## Tusc2 – Tumor suppressor candidate 2, Mus musculus

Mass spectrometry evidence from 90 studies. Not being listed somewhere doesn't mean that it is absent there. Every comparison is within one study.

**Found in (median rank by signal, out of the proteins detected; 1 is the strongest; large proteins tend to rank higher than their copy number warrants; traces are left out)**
intestinal crypts — rank 1100 of 4100 (1 study)
dentate gyrus — rank 1400 of 4700 (1 study)
nucleus accumbens — rank 1500 of 5400 (1 study)
hypothalamus — rank 2000 of 6300 (5 studies, 820 to 3000)
MII oocytes — rank 1900 of 5200 (2 studies, 1200 to 2700)
cerebellum — rank 2500 of 6900 (3 studies, 2400 to 3500)
late 2-cell embryo — rank 2200 of 5200 (2 studies, 2100 to 2300)
cortex — rank 2500 of 6700 (1 study)
brain — rank 2400 of 6000 (21 studies, middle half 2100 to 3500)
late 1-cell embryo — rank 2400 of 5200 (2 studies, 2100 to 2700)
corpus callosum — rank 2400 of 4500 (1 study)
full-grown oocytes — rank 2300 of 4200 (1 study)
cerebral cortex — rank 2900 of 6600 (5 studies, 990 to 4100)
hippocampus — rank 2700 of 5500 (15 studies, middle half 2400 to 3200)
mini-oocytes — rank 2900 of 6000 (1 study)
pancreatic islets — rank 3500 of 8500 (2 studies, 2800 to 4200)
frontal cortex — rank 2500 of 4200 (1 study)
retina — rank 3200 of 6900 (2 studies, 2400 to 3900)
prefrontal cortex — rank 3000 of 5100 (3 studies, 2900 to 3500)
adipose tissue — rank 3600 of 6500 (1 study)
neural retina — rank 3600 of 6200 (2 studies, 3400 to 3800)
spinal cord — rank 3800 of 6900 (1 study)
thalamus — rank 4400 of 8800 (1 study)
astrocytes — rank 4100 of 6200 (1 study)
liver — rank 4400 of 6900 (8 studies, middle half 3600 to 4800)
hepatoma cells — rank 5100 of 8600 (1 study)
colon — rank 5400 of 9400 (2 studies, 4800 to 5900)
testis — rank 5400 of 8400 (1 study)
striatum — rank 5400 of 7800 (3 studies, 2200 to 6000)
CD8+ T cells — rank 5500 of 7900 (1 study)
kidney glomerulus — rank 5900 of 8800 (1 study)

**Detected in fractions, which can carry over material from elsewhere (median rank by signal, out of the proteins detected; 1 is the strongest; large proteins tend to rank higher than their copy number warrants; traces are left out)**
hippocampus, synaptosomes — rank 1100 of 5000 (1 study)

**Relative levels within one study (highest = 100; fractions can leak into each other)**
late 1-cell embryo 100, late 2-cell embryo 92, 4-cell embryo 74, 8-cell embryo 73, down to morula 35

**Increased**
activated vs naive [primary B cells from mouse lymph nodes]: quantified only in Activated control (n=3)
LPS and IL-4 (24 h) vs naive [CD19+ B cells sorted from lymph nodes of adult C57BL/6 mice]: quantified only in LPS + IL-4 (n=3)
Compound 27 Elovl1 inhibitor (5 days) vs vehicle [cytoplasmic fraction of bone marrow cells from INR leukemic mice co-cultured with bone marrow endothelial cells]: 2.1× (n=3)
4 weeks vs 1 week of age [brain of C57BL/6J mice]: 1.9× (n=9)
4 weeks vs 1 week of age [kidney of C57BL/6J mice]: 1.5× (n=10)
IgE and IL-4 vs untreated [cultured primary mouse mast cells]: 1.5× (n=4)
cold (5 °C) vs thermoneutral (30 °C), 3 weeks [subcutaneous white adipose tissue of male C57BL/6J mice]: 2× (n=5)

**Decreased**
Elp3 knockout vs control, both with 50 nM rapamycin [mouse EPP2 pancreatic cancer cells with doxycycline-induced Cas9]: 2.9× (n=5)
50 nM rapamycin (40 h) vs DMSO in Ctu1 knockout cells [mouse EPP2 pancreatic cancer cells with doxycycline-induced Cas9]: 1.7× (n=5)
postnatal day 21 vs day 15 [oocytes isolated from mouse ovaries]: quantified only in P15 (n=6)

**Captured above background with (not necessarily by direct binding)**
APEX2-CDK3 proximity labeling vs control AAV [biotin-phenol proximity-labeled streptavidin pull-downs from AAV-infected primary mouse cortical neurons]: quantified only in APEX2-CDK3 (n=3)